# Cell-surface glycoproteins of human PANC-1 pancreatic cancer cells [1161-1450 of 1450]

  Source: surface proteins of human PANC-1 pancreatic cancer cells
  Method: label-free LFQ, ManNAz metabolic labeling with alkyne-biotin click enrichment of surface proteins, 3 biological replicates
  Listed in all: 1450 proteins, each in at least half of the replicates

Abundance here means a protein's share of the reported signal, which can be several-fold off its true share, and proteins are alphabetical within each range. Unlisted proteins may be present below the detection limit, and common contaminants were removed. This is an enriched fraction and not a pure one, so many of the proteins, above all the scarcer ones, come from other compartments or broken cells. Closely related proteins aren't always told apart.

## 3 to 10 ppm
symbol,protein,usual location
ABHD12,Lysophosphatidylserine lipase ABHD12,endoplasmic reticulum
ACOT7,Cytosolic acyl coenzyme A thioester hydrolase,cytoplasm and cytosol
AGFG1,Arf-GAP domain and FG repeat-containing protein 1,nucleus and cytoplasmic vesicle
AGPAT5,1-acyl-sn-glycerol-3-phosphate acyltransferase epsilon,endoplasmic reticulum and nucleus
ALDOA,Fructose-bisphosphate aldolase A,cytoplasm and myofibril
ALG2,"Alpha-1,3/1,6-mannosyltransferase ALG2",endoplasmic reticulum
ANKHD1,Ankyrin repeat and KH domain-containing protein 1,cytoplasm
ANKLE2,Ankyrin repeat and LEM domain-containing protein 2,endoplasmic reticulum
ARF6,ADP-ribosylation factor 6,cytoplasm and cytosol
ASMTL,Probable bifunctional dTTP/UTP pyrophosphatase/methyltransferase protein,
ATP11C,Phospholipid-transporting ATPase IG,cell membrane and endoplasmic reticulum
ATP6V1A,V-type proton ATPase catalytic subunit A,cytoplasm and cytosol
ATP6V1H,V-type proton ATPase subunit H,cytoplasmic vesicle and clathrin-coated vesicle membrane
AURKA,Aurora kinase A,cytoplasm and cytoskeleton
BCCIP,BRCA2 and CDKN1A-interacting protein,nucleus and cytoplasm
BOLA2,BolA-like protein 2,cytoplasm and nucleus
CAPZB,F-actin-capping protein subunit beta,cytoplasm and cytoskeleton
CDC42EP1,Cdc42 effector protein 1,endomembrane system and cytoplasm
CDH3,Cadherin-3,cell membrane
CDK17/CDK16,Cyclin-dependent kinase 17,
CDS2,Phosphatidate cytidylyltransferase 2,endoplasmic reticulum
CERS5,Ceramide synthase 5,endoplasmic reticulum
CHORDC1,Cysteine and histidine-rich domain-containing protein 1,
CIP2A,Protein CIP2A,cytoplasm and chromosome
CISD2,CDGSH iron-sulfur domain-containing protein 2,endoplasmic reticulum and mitochondrion
CKAP5,Cytoskeleton-associated protein 5,cytoplasm and cytoskeleton
CNBP,CCHC-type zinc finger nucleic acid binding protein,nucleus and cytoplasm
COL5A1,Collagen alpha-1(V) chain,secreted and extracellular space
COMMD2,COMM domain-containing protein 2,cytoplasm
COMT,Catechol O-methyltransferase,cytoplasm and cell membrane
COQ10B,"Coenzyme Q-binding protein COQ10 homolog B, mitochondrial",mitochondrion
CSNK1G2/CSNK1G1/CSNK1G3,Casein kinase I isoform gamma-2,cytoplasm and cell cortex
CTPS2,CTP synthase 2,
CYB5B,Cytochrome b5 type B,mitochondrion
DAGLB,Diacylglycerol lipase-beta,cell membrane
DAP3,Small ribosomal subunit protein mS29,mitochondrion
DCUN1D5,DCN1-like protein 5,nucleus and cytoplasm
DEGS1,Sphingolipid delta(4)-desaturase DES1,mitochondrion and endoplasmic reticulum
DIP2B,Disco-interacting protein 2 homolog B,cell projection and dendrite
DNAJC9,DnaJ homolog subfamily C member 9,nucleus and cytoplasm
ECD,Protein ecdysoneless homolog,cytoplasm and nucleus
ECI2,Enoyl-CoA delta isomerase 2,mitochondrion and peroxisome
EIF3E,Eukaryotic translation initiation factor 3 subunit E,cytoplasm and nucleus
ELOVL2,Very long chain fatty acid elongase 2,endoplasmic reticulum
EPCAM,Epithelial cell adhesion molecule,lateral cell membrane and cell junction
EPN1,Epsin-1,cytoplasm and cell membrane
EXOC2,Exocyst complex component 2,midbody and midbody ring
EXOC4,Exocyst complex component 4,midbody and midbody ring
EXOC6B,Exocyst complex component 6B,
FAM174A,Membrane protein FAM174A,membrane
FANCD2,Fanconi anemia group D2 protein,nucleus
FGFR1,Fibroblast growth factor receptor 1,cell membrane and nucleus
FRYL,Protein furry homolog-like,
GANAB,Neutral alpha-glucosidase AB,endoplasmic reticulum and Golgi
GAPVD1,GTPase-activating protein and VPS9 domain-containing protein 1,membrane and endosome
GCAT,"2-amino-3-ketobutyrate coenzyme A ligase, mitochondrial",mitochondrion and nucleus
GDI2,Rab GDP dissociation inhibitor beta,cytoplasm and membrane
GGCX,Vitamin K-dependent gamma-carboxylase,endoplasmic reticulum
GMPS,GMP synthase [glutamine-hydrolyzing],cytoplasm and cytosol
GNAS,Guanine nucleotide-binding protein G(s) subunit alpha isoforms XLas,cell membrane and apical cell membrane
GNE,Bifunctional UDP-N-acetylglucosamine 2-epimerase/N-acetylmannosamine kinase,cytoplasm and cytosol
HEATR3,HEAT repeat-containing protein 3,
HEATR5B,HEAT repeat-containing protein 5B,cytoplasm and perinuclear region
HIP1R,Huntingtin-interacting protein 1-related protein,cytoplasm and perinuclear region
HLA-E,"HLA class I histocompatibility antigen, alpha chain E",cell membrane and Golgi
HMGB1/HMGB2/HMGB1P1,High mobility group protein B1,nucleus and chromosome
HNRNPH1,Heterogeneous nuclear ribonucleoprotein H,nucleus and nucleoplasm
HNRNPU,Heterogeneous nuclear ribonucleoprotein U,nucleus and chromosome
HOOK2,Protein Hook homolog 2,cytoplasm and cytoskeleton
IARS1,"Isoleucine--tRNA ligase, cytoplasmic",cytoplasm and cytosol
IFI44,Interferon-induced protein 44,cytoplasm
IFNAR1,Interferon alpha/beta receptor 1,cell membrane and late endosome
IL17RC,Interleukin-17 receptor C,cell membrane
ITM2C,Integral membrane protein 2C,lysosome and cell membrane
KCNN4,Intermediate conductance calcium-activated potassium channel protein 4,cell membrane and cell projection
KDSR,3-ketodihydrosphingosine reductase,endoplasmic reticulum
KIF5B/KIF5C/KIF5A,Kinesin-1 heavy chain,cytoplasm and cytoskeleton
KLC2/KLC1,Kinesin light chain 2,cytoplasm and cytoskeleton
KREMEN2,Kremen protein 2,membrane
LAMA1,Laminin subunit alpha-1,secreted and extracellular space
LARP4,La-related protein 4,cytoplasm and stress granule
LRFN3,Leucine-rich repeat and fibronectin type-III domain-containing protein 3,cell membrane and cell projection
LRIG3,Leucine-rich repeats and immunoglobulin-like domains protein 3,cell membrane and cytoplasmic vesicle membrane
LYPLAL1,Lysophospholipase-like protein 1,cytoplasm and cytosol
MAN1B1,"Endoplasmic reticulum mannosyl-oligosaccharide 1,2-alpha-mannosidase",endoplasmic reticulum
MCCC2,"Methylcrotonoyl-CoA carboxylase beta chain, mitochondrial",mitochondrion
MDH2,"Malate dehydrogenase, mitochondrial",mitochondrion
MED27,Mediator of RNA polymerase II transcription subunit 27,nucleus
MGAT1,"Alpha-1,3-mannosyl-glycoprotein 2-beta-N-acetylglucosaminyltransferase",Golgi and cytoplasm
MGAT5,"Alpha-1,6-mannosylglycoprotein 6-beta-N-acetylglucosaminyltransferase A",Golgi and secreted
MPV17L2,Mpv17-like protein 2,membrane and mitochondrion
MRPL10,Large ribosomal subunit protein uL10m,mitochondrion
MRPL17,Large ribosomal subunit protein bL17m,mitochondrion
MRPL37,Large ribosomal subunit protein mL37,mitochondrion
MTARC1/MTARC2,Mitochondrial amidoxime-reducing component 1,mitochondrion and membrane
MTFR1L,Mitochondrial fission regulator 1-like,mitochondrion
MTHFD1L,"Monofunctional C1-tetrahydrofolate synthase, mitochondrial",mitochondrion
MTX3,Metaxin-3,mitochondrion
NAP1L1,Nucleosome assembly protein 1-like 1,nucleus and melanosome
NCAPG,Condensin complex subunit 3,nucleus and cytoplasm
NCDN,Neurochondrin,cytoplasm and cytosol
NCOA1,Nuclear receptor coactivator 1,nucleus
NCOR2,Nuclear receptor corepressor 2,nucleus
NDRG3,Protein NDRG3,
NDUFB4,NADH dehydrogenase [ubiquinone] 1 beta subcomplex subunit 4,mitochondrion
NEDD4L,E3 ubiquitin-protein ligase NEDD4-like,cytoplasm and Golgi
NELFA,Negative elongation factor A,nucleus
NMD3,60S ribosomal export protein NMD3,cytoplasm and nucleus
NPTX1,Neuronal pentraxin-1,secreted and cytoplasmic vesicle
NUBP2,Cytosolic Fe-S cluster assembly factor NUBP2,nucleus and cytoplasm
NUP93,Nuclear pore complex protein Nup93,nucleus and nuclear pore complex
NUP98,Nuclear pore complex protein Nup98-Nup96,nucleus and nuclear pore complex
ODR4,Protein odr-4 homolog,membrane
P4HB,Protein disulfide-isomerase,endoplasmic reticulum and melanosome
PANK4,4'-phosphopantetheine phosphatase,cytoplasm
PAPSS2,Bifunctional 3'-phosphoadenosine 5'-phosphosulfate synthase 2,
PAQR4,Progestin and adipoQ receptor family member 4,Golgi
PATL1,Protein PAT1 homolog 1,cytoplasm and p-body
PDIA6,Protein disulfide-isomerase A6,endoplasmic reticulum and cell membrane
PDLIM5,PDZ and LIM domain protein 5,postsynaptic density and presynapse
PDXDC1,Pyridoxal-dependent decarboxylase domain-containing protein 1,
PEAR1,Platelet endothelial aggregation receptor 1,cell membrane and cell projection
PEDS1,Plasmanylethanolamine desaturase 1,endoplasmic reticulum
PFN1,Profilin-1,cytoplasm and cytoskeleton
PICALM,Phosphatidylinositol-binding clathrin assembly protein,cell membrane and membrane
PIEZO2,Piezo-type mechanosensitive ion channel component 2,cell membrane
PLAA,Phospholipase A-2-activating protein,nucleus and cytoplasm
PLD2,Phospholipase D2,cell membrane
PLD3,5'-3' exonuclease PLD3,endoplasmic reticulum and lysosome
PLOD1,"Procollagen-lysine,2-oxoglutarate 5-dioxygenase 1",rough endoplasmic reticulum membrane
PLXNA3,Plexin-A3,cell membrane
POLD3,DNA polymerase delta subunit 3,cytoplasm and nucleus
PPFIBP1,Liprin-beta-1,cytoplasm and cell cortex
PPP6R1,Serine/threonine-protein phosphatase 6 regulatory subunit 1,cytoplasm
PPP6R3,Serine/threonine-protein phosphatase 6 regulatory subunit 3,cytoplasm and nucleus
PRKAA1,5'-AMP-activated protein kinase catalytic subunit alpha-1,cytoplasm and nucleus
PSMA1,Proteasome subunit alpha type-1,cytoplasm and nucleus
PSMA4,Proteasome subunit alpha type-4,cytoplasm and nucleus
PSMD2,26S proteasome non-ATPase regulatory subunit 2,
PTDSS2,Phosphatidylserine synthase 2,endoplasmic reticulum
RAB14,Ras-related protein Rab-14,recycling endosome and early endosome membrane
RAB31/RAB22A,Ras-related protein Rab-31,Golgi and early endosome
RAB5B/RAB5A/RAB5C,Ras-related protein Rab-5B,cell membrane and early endosome membrane
RANBP2/RGPD1/RGPD2/…,E3 SUMO-protein ligase RanBP2,nucleus and nuclear pore complex
RARS1,"Arginine--tRNA ligase, cytoplasmic",cytoplasm and cytosol
RCC2,Protein RCC2,nucleus and nucleolus
RDH10,Retinol dehydrogenase 10,microsome membrane and endoplasmic reticulum
RDH14,Retinol dehydrogenase 14,
RFC5,Replication factor C subunit 5,nucleus
RHOF,Rho-related GTP-binding protein RhoF,cell membrane and cytoplasm
RIC8A,Chaperone Ric-8A,cytoplasm and cell cortex
RIPK4,Receptor-interacting serine/threonine-protein kinase 4,cytoplasm and membrane
RP2,Protein XRP2,cell membrane and cell projection
RPL12,Large ribosomal subunit protein uL11,cytoplasm
SAMHD1,Deoxynucleoside triphosphate triphosphohydrolase SAMHD1,nucleus and chromosome
SARS1,"Serine--tRNA ligase, cytoplasmic",cytoplasm and nucleus
SEC22A,Vesicle-trafficking protein SEC22a,endoplasmic reticulum
SEMA3C,Semaphorin-3C,secreted
SGPP1,Sphingosine-1-phosphate phosphatase 1,endoplasmic reticulum and cell membrane
SKIC3,Superkiller complex protein 3,cytoplasm and nucleus
SLC23A2,Solute carrier family 23 member 2,cell membrane
SLC25A35,Solute carrier family 25 member 35,mitochondrion
SLC2A12,"Solute carrier family 2, facilitated glucose transporter member 12",cell membrane and endomembrane system
SLC33A1,Acetyl-coenzyme A transporter 1,endoplasmic reticulum
SMIM29,Small integral membrane protein 29,membrane
SNRPD3,Small nuclear ribonucleoprotein Sm D3,cytoplasm and cytosol
SNRPN/SNRPB,Small nuclear ribonucleoprotein-associated protein N,nucleus
SNX6,Sorting nexin-6,early endosome and early endosome membrane
SNX8,Sorting nexin-8,early endosome membrane
SORT1,Sortilin,Golgi and endosome membrane
SPOCK1,Testican-1,secreted and extracellular space
SPTLC1,Serine palmitoyltransferase 1,endoplasmic reticulum
SRP68,Signal recognition particle subunit SRP68,cytoplasm and nucleus
STT3B,Dolichyl-diphosphooligosaccharide--protein glycosyltransferase subunit STT3B,endoplasmic reticulum
TARS1,"Threonine--tRNA ligase 1, cytoplasmic",cytoplasm
TARS2,"Threonine--tRNA ligase, mitochondrial",mitochondrion
TBC1D15,TBC1 domain family member 15,cytoplasm
TBC1D24,TBC1 domain family member 24,cell membrane and cytoplasm
THEM6,Protein THEM6,secreted
TIMM21,Mitochondrial import inner membrane translocase subunit Tim21,mitochondrion
TM9SF1,Transmembrane 9 superfamily member 1,lysosome and cytoplasmic vesicle
TM9SF4,Transmembrane 9 superfamily member 4,membrane and Golgi
TMED1,Transmembrane emp24 domain-containing protein 1,cell membrane and endoplasmic reticulum
TMED10,Transmembrane emp24 domain-containing protein 10,endoplasmic reticulum and Golgi
TMED7,Transmembrane emp24 domain-containing protein 7,endoplasmic reticulum and Golgi
TMEM156,Transmembrane protein 156,membrane
TMEM214,Transmembrane protein 214,endoplasmic reticulum
TMEM41A,Transmembrane protein 41A,membrane
TMEM62,Transmembrane protein 62,membrane
TMEM67,Meckelin,cell membrane and endoplasmic reticulum
TRABD,TraB domain-containing protein,
TRAM1,Translocating chain-associated membrane protein 1,endoplasmic reticulum
TTC28,Tetratricopeptide repeat protein 28,cytoplasm and cytoskeleton
TUBGCP4,Gamma-tubulin complex component 4,cytoplasm and cytoskeleton
UBE2L3/UBE2L5,Ubiquitin-conjugating enzyme E2 L3,nucleus and cytoplasm
UBE3B,Ubiquitin-protein ligase E3B,postsynaptic density
UCK2,Uridine-cytidine kinase 2,
ULBP2/RAET1L/RAET1G,UL16-binding protein 2,cell membrane and endoplasmic reticulum
USP24,Ubiquitin carboxyl-terminal hydrolase 24,
VAT1,Synaptic vesicle membrane protein VAT-1 homolog,cytoplasm and mitochondrion
VPS13C,Intermembrane lipid transfer protein VPS13C,mitochondrion and lipid droplet
VPS35,Vacuolar protein sorting-associated protein 35,cytoplasm and membrane
VWA8,von Willebrand factor A domain-containing protein 8,mitochondrion and peroxisome
WARS1,"Tryptophan--tRNA ligase, cytoplasmic",cytoplasm
YIPF1,Protein YIPF1,Golgi and late endosome membrane
ZDHHC3,Palmitoyltransferase ZDHHC3,Golgi

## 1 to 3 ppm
gene name,protein,usual location
AARS1,"Alanine--tRNA ligase, cytoplasmic",cytoplasm and nucleus
ABCB7,"Iron-sulfur clusters transporter ABCB7, mitochondrial",mitochondrion
ABCF1,ATP-binding cassette sub-family F member 1,cytoplasm and nucleus
ACLY,ATP-citrate synthase,cytoplasm and cytosol
ACTN1/ACTN4,Alpha-actinin-1,cytoplasm and cytoskeleton
ADSS2,Adenylosuccinate synthetase isozyme 2,cytoplasm and mitochondrion
ANKRD50,Ankyrin repeat domain-containing protein 50,endosome
ARAF,Serine/threonine-protein kinase A-Raf,
ATP5F1B,"ATP synthase F(1) complex subunit beta, mitochondrial",mitochondrion
BIRC6,Dual E2 ubiquitin-conjugating enzyme/E3 ubiquitin-protein ligase BIRC6,Golgi and endosome
CDK5,Cyclin-dependent kinase 5,cytoplasm and nucleus
CERS2,Ceramide synthase 2,endoplasmic reticulum
CHST14,Carbohydrate sulfotransferase 14,Golgi
CLTC,Clathrin heavy chain 1,cytoplasmic vesicle membrane and membrane
CPTP,Ceramide-1-phosphate transfer protein,cytoplasm and cytosol
DHX32,Putative pre-mRNA-splicing factor ATP-dependent RNA helicase DHX32,nucleus and mitochondrion
ENPEP,Glutamyl aminopeptidase,cell membrane
FAM114A2,Protein FAM114A2,
FASTKD3,"FAST kinase domain-containing protein 3, mitochondrial",mitochondrion
FIBP,Acidic fibroblast growth factor intracellular-binding protein,nucleus and endomembrane system
G6PD,Glucose-6-phosphate 1-dehydrogenase,cytoplasm and cytosol
GALNT1/GALNT13,Polypeptide N-acetylgalactosaminyltransferase 1,Golgi and secreted
GSPT2/GSPT1,Eukaryotic peptide chain release factor GTP-binding subunit ERF3B,cytoplasm
HSD17B7,3-keto-steroid reductase/17-beta-hydroxysteroid dehydrogenase 7,endoplasmic reticulum
IL7R,Interleukin-7 receptor subunit alpha,cell membrane and secreted
IMMT,MICOS complex subunit MIC60,mitochondrion
KCMF1,E3 ubiquitin-protein ligase KCMF1,cytoplasm and late endosome
KIAA1671,Uncharacterized protein KIAA1671,
LUC7L2/LUC7L,Putative RNA-binding protein Luc7-like 2,nucleus and nucleoplasm
MACF1,"Microtubule-actin cross-linking factor 1, isoforms 1/2/3/4/5",cytoplasm and cytoskeleton
MASTL,Serine/threonine-protein kinase greatwall,cytoplasm and cytoskeleton
MATK/CSK,Megakaryocyte-associated tyrosine-protein kinase,cytoplasm and membrane
MED23,Mediator of RNA polymerase II transcription subunit 23,nucleus
MOB1B/MOB1A,MOB kinase activator 1B,cytoplasm and nucleus
MYO1E/MYO1F,Unconventional myosin-Ie,cytoplasm and cytoskeleton
NARS1,"Asparagine--tRNA ligase, cytoplasmic",cytoplasm
NAV1,Neuron navigator 1,cytoplasm and cytoskeleton
NUP155,Nuclear pore complex protein Nup155,nucleus and nuclear pore complex
OSBPL11,Oxysterol-binding protein-related protein 11,late endosome membrane and Golgi
OSCAR,Osteoclast-associated immunoglobulin-like receptor,secreted and cell membrane
PDK1,"[Pyruvate dehydrogenase (acetyl-transferring)] kinase isozyme 1, mitochondrial",mitochondrion
PDS5A,Sister chromatid cohesion protein PDS5 homolog A,nucleus
PFKP,"ATP-dependent 6-phosphofructokinase, platelet type",cytoplasm
PIGO,"GPI ethanolamine phosphate transferase 3, catalytic subunit",endoplasmic reticulum
PKP3,Plakophilin-3,nucleus and cell junction
PMPCB,Mitochondrial-processing peptidase subunit beta,mitochondrion
PRPSAP1,Phosphoribosyl pyrophosphate synthase-associated protein 1,
PSMC5,26S proteasome regulatory subunit 8,cytoplasm and nucleus
PSMD5,26S proteasome non-ATPase regulatory subunit 5,
PSMG1,Proteasome assembly chaperone 1,cytoplasm and endoplasmic reticulum
RAB20,Ras-related protein Rab-20,Golgi and cytoplasmic vesicle
RELCH,RAB11-binding protein RELCH,recycling endosome and Golgi
RNGTT,mRNA-capping enzyme,nucleus
ROCK2,Rho-associated protein kinase 2,cytoplasm and cell membrane
RPTOR,Regulatory-associated protein of mTOR,lysosome and cytoplasm
RUSC1,AP-4 complex accessory subunit RUSC1,cytoplasm and nucleus
SAE1,SUMO-activating enzyme subunit 1,nucleus
SERPINE2,Glia-derived nexin,secreted and extracellular space
SLC12A9,Solute carrier family 12 member 9,cell membrane and lysosome
SLC22A23,Solute carrier family 22 member 23,membrane
SMPDL3B,Acid sphingomyelinase-like phosphodiesterase 3b,secreted and cell membrane
SMYD3,Histone-lysine N-methyltransferase SMYD3,cytoplasm and nucleus
SNTB2,Beta-2-syntrophin,membrane and cytoplasmic vesicle
SNX4,Sorting nexin-4,early endosome membrane
SPNS1,Protein spinster homolog 1,lysosome and mitochondrion
STXBP3,Syntaxin-binding protein 3,cytoplasm and cytosol
TARBP1,tRNA (guanosine(18)-2'-O)-methyltransferase TARBP1,
TCEA1,Transcription elongation factor A protein 1,nucleus
TCEAL4,Transcription elongation factor A protein-like 4,nucleus
TMEM63A,Mechanosensitive cation channel TMEM63A,lysosome and early endosome membrane
TNKS1BP1,182 kDa tankyrase-1-binding protein,nucleus and cytoplasm
TRAP1,"Heat shock protein 75 kDa, mitochondrial",mitochondrion
TRMT1,tRNA (guanine(26)-N(2))-dimethyltransferase,mitochondrion and nucleus
TTI2,TELO2-interacting protein 2,
TUBG2/TUBG1,Tubulin gamma-2 chain,cytoplasm and cytoskeleton
TUBGCP2,Gamma-tubulin complex component 2,cytoplasm and cytoskeleton
USP34,Ubiquitin carboxyl-terminal hydrolase 34,
UXS1,UDP-glucuronic acid decarboxylase 1,Golgi
VAC14,Protein VAC14 homolog,endosome membrane and microsome membrane
VAV2,Guanine nucleotide exchange factor VAV2,
VPS53,Vacuolar protein sorting-associated protein 53 homolog,Golgi and endosome membrane
VWA1,von Willebrand factor A domain-containing protein 1,secreted and extracellular space
YARS2,"Tyrosine--tRNA ligase, mitochondrial",mitochondrion

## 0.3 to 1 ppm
gene name,protein,usual location
NUP205,Nuclear pore complex protein Nup205,nucleus and nuclear pore complex